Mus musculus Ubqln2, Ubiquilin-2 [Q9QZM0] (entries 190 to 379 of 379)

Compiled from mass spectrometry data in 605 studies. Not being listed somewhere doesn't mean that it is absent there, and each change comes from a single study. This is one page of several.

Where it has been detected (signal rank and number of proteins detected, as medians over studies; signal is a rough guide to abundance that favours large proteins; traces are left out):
- liver endothelial cells [rank 2000 of 4100 (1 study)]
- abscess interface (Mus musculus with Staphylococcus aureus) [rank 1500 of 2200 (1 study)]
- skin fibroblasts [rank 2300 of 5400 (1 study)]
- kidney [rank 2500 of 6300 (14 studies, middle half 2000 to 3100)]
- hepatocytes [rank 2600 of 6600 (3 studies, 850 to 4100)]
- skeletal muscle [rank 2000 of 3800 (8 studies, middle half 1500 to 2400)]
- alveolar macrophages [rank 2000 of 4000 (1 study)]
- glomerulus [rank 2500 of 6100 (3 studies, 1000 to 2800)]
- brown adipose tissue [rank 2500 of 6000 (4 studies, 2000 to 4500)]
- blood plasma [rank 1600 of 2400 (1 study)]
- lymph node fibroblastic reticular cells [rank 1700 of 2800 (1 study)]
- mammary xenograft tumor (Homo sapiens with Mus musculus) [rank 3000 of 8100 (1 study)]
- immortalized bone marrow-derived macrophages [rank 2400 of 5100 (3 studies, 1500 to 2400)]
- T cells [rank 2700 of 6800 (2 studies, 2400 to 3000)]
- cortical GFP-negative cells [rank 2100 of 3900 (2 studies, 1900 to 2300)]
- oocytes [rank 1800 of 2800 (2 studies, 1200 to 2300)]
- gastrocnemius muscle [rank 2000 of 3800 (4 studies, 1300 to 3600)]
- preMegE bone marrow progenitors [rank 2200 of 4200 (1 study)]
- bone marrow [rank 2900 of 7600 (2 studies, 2500 to 3400)]
- lens [rank 1900 of 3100 (2 studies, 1600 to 2100)]
- forepaw [rank 2000 of 3500 (1 study)]
- peritoneal exudate cells [rank 2300 of 4700 (1 study)]
- sciatic nerve [rank 2500 of 5500 (6 studies, 770 to 4600)]
- B16-F10 cells [rank 2900 of 7400 (1 study)]
- liver [rank 2600 of 5700 (48 studies, middle half 2100 to 2900)]
- oocytes and preimplantation embryos [rank 1700 of 2600 (1 study)]
- muscle [rank 2000 of 3500 (2 studies, 1600 to 2400)]
- lung fibroblasts [rank 2900 of 7100 (1 study)]
- Y1 cells [rank 2000 of 3400 (1 study)]
- soleus muscle [rank 2000 of 3500 (4 studies, 1200 to 2300)]
- spermatogonia [rank 2900 of 7300 (1 study)]
- CGR8 cells [rank 2700 of 6000 (1 study)]
- primary hepatocytes [rank 2400 of 4900 (2 studies, 1500 to 3400)]
- kidney tubules [rank 2700 of 6100 (2 studies, 2200 to 3200)]
- rectus femoris muscle [rank 1800 of 2700 (1 study)]
- right ventricle [rank 2500 of 4900 (3 studies, 1900 to 2500)]
- marginal zone B cells [rank 2500 of 4900 (1 study)]
- splenic marginal zone B cells [rank 2500 of 4900 (1 study)]
- spleen B cells [rank 2800 of 5900 (2 studies, 2200 to 3300)]
- left ventricle [rank 2500 of 4900 (4 studies, 2000 to 2800)]
- intestinal organoids [rank 2600 of 5300 (2 studies, 2600 to 2700)]
- preCFU-E bone marrow progenitors [rank 2400 of 4400 (1 study)]
- sublingual gland [rank 2300 of 3900 (1 study)]
- intestinal epithelial cells [rank 3200 of 7300 (1 study)]
- mIMCD-3 cells [rank 2600 of 4700 (1 study)]
- heart left ventricle [rank 2400 of 4200 (1 study)]
- primary neurons [rank 3600 of 9200 (1 study)]
- calvaria [rank 2600 of 4600 (1 study)]
- C2C12 myotubes [rank 2400 of 3700 (4 studies, 1100 to 3600)]
- LLC cells [rank 2900 of 5500 (1 study)]
- kidney medullary cells [rank 2600 of 4200 (1 study)]
- circle of Willis [rank 2500 of 4000 (1 study)]
- pluripotent stem cells [rank 3400 of 7000 (1 study)]
- subcutaneous adipose tissue [rank 3300 of 6200 (2 studies, 2300 to 4200)]
- sperm [rank 2800 of 4200 (1 study)]
- colon epithelial cells [rank 3500 of 6800 (3 studies, 670 to 4100)]
- liver-recruited macrophages [rank 2900 of 4600 (1 study)]
- lymph node T cells [rank 3600 of 7000 (1 study)]
- immortalized macrophages [rank 3200 of 4900 (1 study)]
- thoracic aorta [rank 4000 of 7900 (1 study)]
- hippocampal graft (Homo sapiens with Mus musculus) [rank 4000 of 7600 (1 study)]
- hematopoietic stem cells [rank 3300 of 5100 (2 studies, 860 to 5800)]
- NSC-34 cells [rank 3700 of 6300 (1 study)]
- preosteoclasts [rank 3500 of 5600 (1 study)]
- cortical astrocytes [rank 4100 of 6500 (1 study)]
- N9 microglia [rank 4200 of 6300 (1 study)]
- colon epithelium (Mus musculus with Citrobacter rodentium) [rank 4200 of 6300 (1 study)]
- spermatocytes [rank 4800 of 7000 (1 study)]

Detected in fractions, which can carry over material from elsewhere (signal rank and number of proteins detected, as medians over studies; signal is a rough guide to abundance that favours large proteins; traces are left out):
- brain, peptide fraction (molecular weight cut-off filtrate) [rank 36 of 630 (1 study)]
- Matrigel, extracellular matrix [rank 95 of 460 (1 study)]
- pancreas, soluble fraction [rank 420 of 4000 (1 study)]
- cortical neuron neurites, neurites [rank 520 of 4500 (1 study)]
- frontal cortex, synaptosomes [rank 460 of 3000 (1 study)]
- MIN6 cells, culture medium [rank 280 of 1100 (1 study)]
- cortical neuron soma, soma [rank 730 of 5800 (1 study)]
- embryonic fibroblasts, cytoplasm [rank 440 of 2000 (1 study)]
- cerebral cortex, synaptoneurosomes [rank 950 of 8600 (1 study)]
- hippocampus, cytosol [rank 910 of 7800 (1 study)]
- astrocytes, culture medium [rank 610 of 3400 (1 study)]
- Engelbreth-Holm-Swarm sarcoma, extracellular matrix [rank 450 of 1600 (1 study)]
- iKras PDAC cells, OOPS organic phase [rank 600 of 2600 (1 study)]
- cortical neurons, membranes [rank 530 of 1900 (1 study)]
- cerebral cortex, cytosol [rank 1100 of 8200 (1 study)]
- striatum, synaptosomes [rank 1100 of 7800 (1 study)]
- inferior colliculus, synaptosome-enriched P2 fraction [rank 900 of 4700 (1 study)]
- cortical cultures, culture medium [rank 670 of 2500 (1 study)]
- small intestinal epithelial cells, cytosol [rank 950 of 4900 (1 study)]
- hippocampus, FACS-sorted mossy fiber synaptosomes [rank 700 of 2400 (1 study)]
- cortical cultures, culture medium (Mus musculus with Human alphaherpesvirus 1) [rank 740 of 2600 (1 study)]
- mesothelial cells, cytosol [rank 970 of 4200 (1 study)]
- brain, synaptic vesicles [rank 840 of 3100 (1 study)]
- gonadal white adipocytes, culture medium [rank 1300 of 6900 (1 study)]
- synaptosomes [rank 860 of 3000 (1 study)]
- bone marrow, cytoplasm [rank 1400 of 7300 (1 study)]
- hippocampus, synaptosomes [rank 1200 of 5300 (2 studies, 660 to 1800)]
- embryonic fibroblasts, membranes [rank 1100 of 3700 (1 study)]
- cerebral cortex, synaptosomes [rank 1700 of 8100 (1 study)]

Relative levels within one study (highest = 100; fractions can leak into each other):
- thymus 100, spleen 47, lung 33
- BV-2 cells 100, cultured microglia 82, microglia 32
- brain 100, liver 44, kidney 41
- brain 100, heart 28, subcutaneous white adipose tissue 27, gonadal adipose tissue 25, down to bone marrow 9
- dorsal root ganglion 100, dorsal spinal cord 82, sciatic nerve 49, paw skin 16
- fractions of neural stem cells: cytosol 100, whole 70, nucleus 14
- fractions of 4T1 cells: 2800 g pellet 100, motile vesicles 74, large extracellular vesicles 35, small extracellular vesicles 32, down to blebbisomes 30

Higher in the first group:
- secreted proteins in concentrated culture supernatant of mouse 9091 pancreatic cancer cells | trametinib plus nintedanib (3 days) vs untreated | 1.7x (n=3)
- secreted proteins in concentrated culture supernatant of mouse 9091 pancreatic cancer cells | trametinib plus nintedanib (7 days) vs untreated | 1.8x (n=3)
- aorta segments of adult male Ldlr-/- mice | angiotensin II infusion vs saline | 1.5x (n=48)
- blastocysts from C57BL/6J female x PWK/PhJ male mice, cultured in vitro from 8-cell embryos vs full-grown oocytes of C57BL/6J female mice | blastocyst vs full-grown oocyte | 35x (n=2)
- interscapular brown adipose tissue of mice | high-fat diet vs normal chow diet | 1.3x (n=4)
- C2C12 mouse myotubes | sorafenib vs DMSO | 1.5x (n=3)
- cochleae of male BALB/c mice vs cochleae of adult male BALB/c mice | neonatal vs normal-hearing adult | 1.6x (n=3)
- mouse embryonic fibroblasts and early iPSC colonies during reprogramming with Yamanaka factors | day 3 vs day 0 of reprogramming, CYLD-deficient | 2.1x (n=3)
- mouse embryonic stem cells (E14TG2a) differentiated towards epiblast-like cells | 48 h of epiblast-like cell induction vs untreated | 1.6x (n=4)
- mouse embryonic stem cells (E14TG2a) differentiated towards epiblast-like cells | 72 h of epiblast-like cell induction vs untreated | 1.8x (n=4)
- mouse E14Tg2a embryonic stem cells | serum/LIF steady state vs 2iL ground state | 2.2x (n=3)
- mouse E14Tg2a embryonic stem cells | epiblast-like stem cells (72 h) vs 2iL ground state | 1.5x (n=3)
- mouse E14Tg2a embryonic stem cells | 2iL to serum/LIF for 1 day vs 2iL | 1.6x (n=3)
- mouse E14Tg2a embryonic stem cells | 2iL to serum/LIF for 7 days vs 2iL | 1.9x (n=3)
- epiblast-like cells differentiated for 48 h from mouse J1 embryonic stem cells vs naive mouse J1 embryonic stem cells cultured in 2i/LIF | epiblast-like cells (48 h differentiation) vs naive embryonic stem cells, both wild type | 1.5x (n=3)
- epididymal visceral white adipose tissue of mice | 4 weeks high-fat diet then 4 weeks chow vs 8 weeks regular chow | 2.7x (n=5)
- mouse embryonic stem cell-derived gastruloids | 48 h vs 0 h | 1.6x (n=3)
- mouse embryonic stem cell-derived gastruloids | 72 h vs 0 h | 1.6x (n=3)
- mouse embryonic stem cell-derived gastruloids | 96 h vs 0 h | 1.6x (n=3)
- mouse embryonic stem cell-derived gastruloids | 120 h vs 0 h | 1.8x (n=3)
- kidney of adult mice | unilateral ureteral obstruction vs sham operation | 2.9x (n=5)
- livers of 5-week-old HyD-LIR flox/flox mice | hepatocyte-specific HyD-LIR-Venus expression (Alb-Cre) vs HyD-LIR flox/flox control without Cre | 4.7x
- livers of adult female mice after 24 h fasting | hepatocyte Tsc1 knockout with RagA GTP vs wild type | 1.3x (n=4)
- liver of mice | advanced NASH (fibrotic) vs normal | 1.6x (n=8)
- liver of mice | liver-specific Lonp1 knockout vs wild type | 1.6x (n=3)
- cytoplasmic fraction of livers from 3-month-old C57BL/6 mice | hepatocyte-specific Atg7 knockout vs control | 5.7x
- cytoplasmic fraction of livers from 3-month-old C57BL/6 mice | hepatocyte Atg7 knockout with p62 S351A vs control | 3.3x
- cytoplasmic fraction of livers from 3-month-old C57BL/6 mice | hepatocyte Atg7 knockout with p62 T352A vs control | 1.8x
- cultured primary mouse mast cells | IL-4 vs untreated | 1.7x (n=4)
- cultured primary mouse mast cells | IgE and IL-4 vs untreated | 1.7x (n=4)
- allograft tumors of mouse melanoma cells grown in C57BL/6 mice | Ndufs4 knockout vs non-targeting control | 2.1x (n=4)
- SILAC heavy-labelled mouse MIN6 insulinoma cells | lean-mouse adipocyte EVs (SEC) vs vehicle | 1.8x (n=4)
- SILAC heavy-labelled mouse MIN6 insulinoma cells | lean-mouse adipocyte EVs (ultracentrifugation) vs vehicle | 1.9x (n=4)
- SILAC heavy-labelled mouse MIN6 insulinoma cells | obese-mouse adipocyte EVs (ultracentrifugation) vs vehicle | 1.8x (n=4)
- oocyte-like cells (mini-oocytes) induced in culture from mouse embryonic stem cells vs fully grown oocytes collected from ovaries of mice | 8F mini-oocytes (day 21) vs in vivo fully grown oocytes | 1.7x (n=3)
- polysome fraction from neocortex of CD-1 mice | E17 vs E15.5 | 2.2x (n=3)
- mouse NIH-3T3 fibroblasts | valinomycin vs vehicle | 3.4x (n=3)
- sorted male germ cells from mouse testis | round spermatids vs late diplotene spermatocytes | 5.7x (n=3)
- tibialis anterior skeletal muscle of adult mice | p300/CBP double knockout (day 5) vs wild type | 1.4x (n=3)
- sorted male germ cells from mouse testis | zygotene vs leptotene spermatocytes | 1.6x (n=3)
- testis of 11-month-old male mice | human aromatase overexpression (AROM+) vs wild type | 1.5x (n=3)
- testis of six-week-old male C57 mice | NHWD870 (4 mg/kg, 3 weeks) vs untreated | 1.3x (n=3)
- visceral white adipose tissue of adult male C57BL/6 mice | high-fat diet vs control diet | 1.8x (n=6)

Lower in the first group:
- membrane fraction of bone marrow cells from INR leukemic mice co-cultured with bone marrow endothelial cells | Compound 27 Elovl1 inhibitor (7 days) vs vehicle | 1.8x (n=3)
- sorted CD45-intermediate B220-intermediate IgM-negative pro- and pre-B cell precursors from bone marrow of mice | leukemia with heterozygous mutant IL7R vs control pro/pre-B cells | 1.6x (n=3)
- EpCAM+ colonic epithelial cells sorted from distal colon of C57BL/6 mice | C. rodentium-attached vs non-attached cells, wild-type infection at 6 dpi | 1.5x (n=3)
- EpCAM+ colonic epithelial cells sorted from distal colon of C57BL/6 mice | C. rodentium-attached vs non-attached cells, CRM12 infection at 6 dpi | 1.4x (n=3)
- cultured primary cortical neurons from mouse embryos (DIV7) | glutamate (240 min) vs untreated | 1.9x (n=3)
- female 1.8 XX mouse embryonic stem cells | XO vs XX wild type | 2.1x (n=6)
- mini-gut organoids grown from mouse Lgr5+ intestinal stem cells in Matrigel | differentiated enterocyte-like state (Wnt inhibition with IWP-2) vs crypt-like state (Wnt stimulation with CHIR99021) | 1.9x (n=3)
- mini-gut organoids grown in Matrigel from mouse Lgr5+ intestinal stem cells | differentiated (Wnt inhibition, IWP-2) vs crypt-like (Wnt stimulation, CHIR99021) | 1.9x (n=3)
- kidney of C57BL/6J mice | 4 weeks vs 1 week of age | 1.7x (n=10)
- cytoplasmic fraction of livers from 3-month-old C57BL/6 mice | p62 S351A knock-in vs p62 wild type, both with hepatocyte Atg7 knockout | 2x
- cytoplasmic fraction of livers from 3-month-old C57BL/6 mice | p62 T352A knock-in vs p62 wild type, both with hepatocyte Atg7 knockout | 3.2x
- macrophages differentiated in culture from mouse Hoxb8 progenitors with M-CSF | LPS (100 ng/ml, 24 h) vs untrained | 1.6x (n=4)
- macrophages differentiated in culture from mouse Hoxb8 progenitors with M-CSF | poly(I:C) (10 µg/ml, 24 h) vs untrained | 1.6x (n=4)
- neural stem cells differentiated in culture from mouse E14 embryonic stem cells | Mettl9 knockout vs wild type | 1.7x (n=3)
- mouse NIH-3T3 fibroblasts | valinomycin with oleic acid vs valinomycin alone | 3.1x (n=3)
- mouse NIH/3T3 fibroblasts | cycloheximide vs control | 1.8x (n=4)
- primary hepatocytes isolated from liver of adult male C57BL/6NTac mice and 2D-cultured vs liver of adult male C57BL/6NTac mice | 24 h 2D culture of primary hepatocytes vs whole liver | 3.2x (n=8)

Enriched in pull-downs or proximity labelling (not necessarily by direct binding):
- immunoprecipitates from mouse hippocampus extract | anti-α5 IP vs anti-Gria2/3 control IP | 2x (n=4)
- streptavidin pull-downs from striatum of adult mice with APEX2 expressed in dopaminergic neurons | APEX2 labeling vs APEX2-negative control | quantified only in Str APEX2 (n=4)

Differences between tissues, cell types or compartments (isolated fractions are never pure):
- extracellular vesicles from mouse 4T1 breast cancer cells | MoVes vs small EVs | 2.4x higher (n=3)
- extracellular vesicles from mouse 4T1 breast cancer cells | MoVes vs large EVs | 1.7x higher (n=3)
- Mus musculus | brain capillary fraction vs whole brain lysate | 3.9x lower (n=4)
- Mus musculus | isolated brain endothelial cells vs full brain tissue | 4.2x lower (n=4)
- Mus musculus | GFP-positive interneurons vs GFP-negative cells, both from sham mice | 1.6x higher (n=6)
- FACS-sorted cells from mouse embryonic stem cell-derived gastruloids | BFP-positive vs reporter-negative cells | 1.9x lower (n=3)
- Mus musculus | kidney vs brain | 2.5x lower (n=2)
- Mus musculus nuclear extract | kidney vs liver, ZT4 | 2.4x higher (n=3)
- Mus musculus nuclear extract | kidney vs liver, ZT7 | 1.8x higher (n=3)
- heart tissue of mice | left atrium vs left ventricle | 1.7x higher (n=3)
- Mus musculus | liver vs kidney | 1.6x lower (n=4)
- Mus musculus | liver vs brain | 2.3x lower (n=2)
- Mus musculus nuclear extract | lung vs liver, ZT7 | 3.5x higher (n=3)
- mouse neural stem cells | nucleus vs whole cell input | 4.8x lower (n=4)
- mouse neural stem cells | nucleus vs cytosol | 7x lower (n=4)
- heart tissue of mice | right atrium vs right ventricle | 1.8x higher (n=3)
- Mus musculus | thymus vs spleen | 1.9x higher (n=3)

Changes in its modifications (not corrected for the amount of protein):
- S25 phosphorylation (Q9QZM0): mouse 3T3-L1 adipocytes differentiated in culture | chronic insulin vs untreated, both insulin-stimulated | 2.5x higher (n=4)
- S25 phosphorylation (Q9QZM0): mouse 3T3-L1 adipocytes differentiated in culture | TNF vs untreated, both insulin-stimulated | 1.8x higher (n=4)
- S25 phosphorylation (Q9QZM0): mouse 3T3-L1 adipocytes differentiated in culture | dexamethasone vs untreated, both unstimulated | 1.6x higher (n=4)
- S25 phosphorylation (Q9QZM0): mouse Ba/F3 pro-B cells expressing JAK2 | JAK2 V617F vs wild-type JAK2, both untreated | 2.3x higher (n=4)
- S25 phosphorylation (Q9QZM0): ULK1/ULK2 double knockout mouse embryonic fibroblasts | HBSS starvation (1 h) vs fed DMEM, in ULK1-re-expressing cells | 1.6x higher (n=5)
- S25 phosphorylation (Q9QZM0): hippocampus of adult male C57BL/6N mice | pilocarpine-induced status epilepticus vs mock treatment, both 4 h after, diazepam given to both | 1.3x higher (n=4)
- S25 phosphorylation (Q9QZM0): liver of mice | long-acting glucagon analogue vs vehicle, chow diet | 1.5x higher (n=4)